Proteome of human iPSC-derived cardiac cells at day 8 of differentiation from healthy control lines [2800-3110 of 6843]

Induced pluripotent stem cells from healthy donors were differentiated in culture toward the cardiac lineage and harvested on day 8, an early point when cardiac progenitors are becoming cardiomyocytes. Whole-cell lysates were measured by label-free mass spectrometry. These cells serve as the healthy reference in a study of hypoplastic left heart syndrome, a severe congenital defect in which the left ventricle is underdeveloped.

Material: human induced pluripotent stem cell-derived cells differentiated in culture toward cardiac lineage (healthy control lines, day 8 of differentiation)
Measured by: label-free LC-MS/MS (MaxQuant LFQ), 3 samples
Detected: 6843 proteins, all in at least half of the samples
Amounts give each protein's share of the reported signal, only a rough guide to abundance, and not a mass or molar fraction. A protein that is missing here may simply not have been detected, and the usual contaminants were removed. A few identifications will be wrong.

TMED1 — 23 ppm
ANAPC7 — 23 ppm
AGFG1 — 23 ppm
LSG1 — 23 ppm
CTSZ — 23 ppm
KIAA1217 — 23 ppm
SMAD4 — 23 ppm
SH3GLB2 — 23 ppm
DNPEP — 23 ppm
NDUFAF3 — 23 ppm
MRPL30 — 23 ppm
MVD — 23 ppm
GHITM — 23 ppm
ODR4 — 23 ppm
SHTN1 — 23 ppm
GNPDA1 — 23 ppm
LRIG1 — 23 ppm, seen in 2 of 3
KNTC1 — 23 ppm
POLR1A — 23 ppm
PEPD — 23 ppm
DCP1A — 23 ppm
PPP2R1B — 23 ppm
NAA35 — 23 ppm
POGLUT3 — 23 ppm
GALNT1 — 23 ppm
RPL26L1 — 23 ppm
ALDH5A1 — 23 ppm
EXOSC5 — 23 ppm
DHODH — 23 ppm
MRPL16 — 23 ppm
CTSA — 23 ppm
HMG20A — 23 ppm
RPAP1 — 23 ppm
CEMIP2 — 23 ppm
RABGAP1 — 23 ppm
ITSN1 — 23 ppm
CCDC90B — 23 ppm
ZC2HC1A — 23 ppm
FXR2 — 23 ppm
KGD4 — 23 ppm
SLC4A7 — 23 ppm
CDKN2AIP — 23 ppm
FSTL1 — 23 ppm
ARMCX1 — 23 ppm
LDB1 — 23 ppm
MAPKAPK2 — 23 ppm
MAP1LC3B/MAP1LC3B2 — 23 ppm
MAN2A1 — 22 ppm
RBM27 — 22 ppm
MYO5C — 22 ppm
ALG8 — 22 ppm
RFX7 — 22 ppm
MICOS13 — 22 ppm
RAB34 — 22 ppm
SPPL3 — 22 ppm, seen in 2 of 3
EXOSC9 — 22 ppm
MYLK3 — 22 ppm
MAP7D1 — 22 ppm
PITPNA — 22 ppm
ZNF532 — 22 ppm
TIMM21 — 22 ppm
CSTF2 — 22 ppm
DMD — 22 ppm
PACSIN3 — 22 ppm
DCK — 22 ppm
BCKDHB — 22 ppm
CDC123 — 22 ppm
PSME3IP1 — 22 ppm
HACE1 — 22 ppm
CD63 — 22 ppm
CLTB — 22 ppm
PI4KA — 22 ppm
MAVS — 22 ppm
ARMC1 — 22 ppm
AIP — 22 ppm
TUBGCP3 — 22 ppm
GIPC1 — 22 ppm
SEC24D — 22 ppm
MED14 — 22 ppm
GMPPA — 22 ppm
VPS33B — 22 ppm
TRAPPC8 — 22 ppm
KANK1 — 22 ppm
CMBL — 22 ppm
RNGTT — 22 ppm
MYLK — 22 ppm
SAR1B — 22 ppm
MRPL58 — 22 ppm
PCNT — 22 ppm
MTFR1L — 22 ppm
CERT1 — 22 ppm
MTA3 — 22 ppm
PRIM2 — 22 ppm
CAB39 — 22 ppm
DEGS1 — 22 ppm
KIFBP — 22 ppm
OSGEP — 22 ppm
LRWD1 — 22 ppm
HERC4 — 22 ppm
POU2F1 — 21 ppm
NDUFB11 — 21 ppm
SNCA — 21 ppm
ISOC2 — 21 ppm
MAP3K20 — 21 ppm
PDAP1 — 21 ppm, seen in 2 of 3
ECHDC1 — 21 ppm
NMNAT1 — 21 ppm
PRPF39 — 21 ppm
ZNF451 — 21 ppm
DCTPP1 — 21 ppm
SNX9 — 21 ppm
MED1 — 21 ppm
PLXNA2 — 21 ppm
DNAJC5 — 21 ppm
ADAM17 — 21 ppm
TIMMDC1 — 21 ppm
NACAD — 21 ppm, seen in 2 of 3
SPECC1L — 21 ppm
BST2 — 21 ppm
PIN4 — 21 ppm
GSTM3 — 21 ppm
FAM120A — 21 ppm
AS3MT — 21 ppm
NDUFS7 — 21 ppm
GEMIN2 — 21 ppm
DICER1 — 21 ppm
NOB1 — 21 ppm
TMEM245 — 21 ppm
KIFC1 — 21 ppm
RABL3 — 21 ppm
DIAPH2 — 21 ppm
YTHDF2 — 21 ppm
DLGAP4 — 21 ppm
BCR — 21 ppm
BET1 — 21 ppm
PPIP5K2 — 21 ppm
CGN — 21 ppm
YAP1 — 21 ppm
GPX4 — 21 ppm
EMSY — 21 ppm
TRIP6 — 21 ppm
GOLGA3 — 21 ppm
VAT1L — 21 ppm
ATP6AP2 — 21 ppm
TUBA1C — 21 ppm
OSBPL9 — 21 ppm
CDS2 — 21 ppm
ANXA4 — 21 ppm
TMEM126A — 21 ppm
ANKRD1 — 21 ppm
ARMC10 — 21 ppm
NOP16 — 21 ppm
CDK2 — 21 ppm
GAK — 21 ppm
NUDCD2 — 21 ppm
TRAPPC3 — 21 ppm
MRPL40 — 21 ppm
VRK2 — 21 ppm
NUDT16L1 — 21 ppm
MRPL57 — 21 ppm
MFAP1 — 21 ppm
ABCC5 — 21 ppm
KIF20A — 21 ppm
RBBP6 — 21 ppm
BRD7 — 21 ppm
VTA1 — 21 ppm
PGM2L1 — 21 ppm
CREBBP — 21 ppm
VTI1B — 21 ppm
STAM — 20 ppm
DNAAF10 — 20 ppm
LANCL2 — 20 ppm
NCBP3 — 20 ppm
WDR26 — 20 ppm
INTS5 — 20 ppm
GMDS — 20 ppm
PBX2 — 20 ppm
PIK3C3 — 20 ppm
ENY2 — 20 ppm
PRKAA1 — 20 ppm
CLYBL — 20 ppm
METTL26 — 20 ppm
CNTFR — 20 ppm
GTF2F1 — 20 ppm
THUMPD1 — 20 ppm
FAM136A — 20 ppm
MPP2 — 20 ppm
MATN2 — 20 ppm
DUSP3 — 20 ppm
GLIPR2 — 20 ppm
BRD1 — 20 ppm
BRD10 — 20 ppm
DIPK2A — 20 ppm
BLOC1S2 — 20 ppm
CDC40 — 20 ppm
AKT1 — 20 ppm
DPM3 — 20 ppm
OSTF1 — 20 ppm
COPS7B — 20 ppm
DIP2B — 20 ppm
AGPAT4 — 20 ppm
TP53RK — 20 ppm
PEX14 — 20 ppm
KCNU1 — 20 ppm
PPWD1 — 20 ppm
DCUN1D5 — 20 ppm
ASF1A — 20 ppm
POLB — 20 ppm
FYTTD1 — 20 ppm
CD151 — 20 ppm
LARP4B — 20 ppm
CBFB — 20 ppm
NTMT1 — 20 ppm
JAM3 — 20 ppm
SDHC — 20 ppm
SPPL2A — 20 ppm
MRPL55 — 20 ppm
MRPL27 — 20 ppm
CNOT10 — 20 ppm
XPC — 20 ppm
CARMIL1 — 20 ppm
IGFBP7 — 20 ppm
TMEM167A — 20 ppm
RRAGC — 20 ppm
BCL2L13 — 20 ppm
AIF1L — 20 ppm
NRDC — 20 ppm
PRR14L — 20 ppm
AEBP1 — 20 ppm
AAMP — 20 ppm
TBC1D15 — 20 ppm
NUDT1 — 20 ppm
PPP4C — 20 ppm
TMEM87A — 20 ppm
TMEM11 — 20 ppm
ARHGEF7 — 19 ppm
NUBP1 — 19 ppm
FNDC3A — 19 ppm
STX6 — 19 ppm
SQLE — 19 ppm
GCSH — 19 ppm
H6PD — 19 ppm
EXD2 — 19 ppm
RASA1 — 19 ppm
PTRHD1 — 19 ppm
UBXN4 — 19 ppm
INPPL1 — 19 ppm
CTTNBP2NL — 19 ppm
SETD3 — 19 ppm
HDAC6 — 19 ppm
LIMK2 — 19 ppm
UQCC1 — 19 ppm
TLK2 — 19 ppm
WDR6 — 19 ppm
SEL1L — 19 ppm
SPC24 — 19 ppm
Tumor protein D52 (H0YC42) — 19 ppm
TLE1 — 19 ppm
BPNT1 — 19 ppm
FILIP1 — 19 ppm
DRAP1 — 19 ppm
TMEM165 — 19 ppm
ARFGAP1 — 19 ppm
COPS8 — 19 ppm
P3H4 — 19 ppm
NME3 — 19 ppm
CDK5 — 19 ppm
RNF2 — 19 ppm
PPP1R10 — 19 ppm
UBN2 — 19 ppm
RAB31 — 19 ppm
PRKAR2B — 19 ppm
BRCC3 — 19 ppm
POLG — 19 ppm
NOP53 — 19 ppm
URB2 — 19 ppm
SSR3 — 19 ppm
LRRN4 — 19 ppm
SLC7A5 — 19 ppm
UFM1 — 19 ppm
GPT2 — 19 ppm
CECR2 — 19 ppm
TAMM41 — 19 ppm
STXBP2 — 19 ppm
POP1 — 19 ppm
BROX — 19 ppm
UBL5 — 19 ppm
EXOSC3 — 19 ppm
KMT2C — 19 ppm
VPS35L — 19 ppm
SRGAP2 — 19 ppm
C1orf198 — 19 ppm
TRIM25 — 19 ppm
MVK — 19 ppm
TSTD1 — 19 ppm
SORT1 — 19 ppm
RAB23 — 19 ppm
TAOK1 — 19 ppm
SH3BP4 — 19 ppm
UCHL3 — 19 ppm
WASHC5 — 19 ppm
RAD18 — 19 ppm
CBX2 — 19 ppm
ATP1B2 — 19 ppm
BRD2 — 19 ppm
FKBP11 — 19 ppm
MGME1 — 19 ppm
CWF19L1 — 18 ppm
MMAB — 18 ppm
PRDM11 — 18 ppm
NT5C — 18 ppm